**Rattus norvegicus Suz12, SUZ12 polycomb repressive complex 2 subunit**

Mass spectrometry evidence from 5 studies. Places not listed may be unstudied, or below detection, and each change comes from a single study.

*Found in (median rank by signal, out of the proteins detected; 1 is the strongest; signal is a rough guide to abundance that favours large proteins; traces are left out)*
R28 cells  no. 1200 of 4200 (1 study)
thymus  no. 1900 of 3800 (1 study)
heart primordium  no. 3300 of 7200 (1 study)
INS-1E cells  no. 4000 of 10000 (1 study)
INS-1 cells  no. 3000 of 5000 (1 study)
primitive heart tube  no. 3700 of 7100 (1 study)

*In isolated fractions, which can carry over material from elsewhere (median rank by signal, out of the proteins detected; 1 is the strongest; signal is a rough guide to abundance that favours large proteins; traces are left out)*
INS-1E cells, nucleus  no. 880 of 9300 (1 study)

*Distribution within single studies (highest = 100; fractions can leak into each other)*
fractions of INS-1E cells: nucleus 100, whole 8, membranes 8, cytoplasm 2

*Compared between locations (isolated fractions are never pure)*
cytoplasm vs total lysate, in Rattus norvegicus INS-1E cells: 5.6-fold lower (n=3)
nucleus vs total lysate, in Rattus norvegicus INS-1E cells: 12-fold higher (n=3)